## Sus scrofa A0A480WRN0, Acetyl-coenzyme A synthetase

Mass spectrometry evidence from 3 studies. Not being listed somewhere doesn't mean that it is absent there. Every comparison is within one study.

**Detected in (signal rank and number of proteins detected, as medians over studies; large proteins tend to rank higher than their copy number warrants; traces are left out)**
* heart  rank 270 of 1400 (1 study)
* vocal fold  rank 780 of 1600 (1 study)
* pituitary gland  rank 3700 of 6400 (1 study)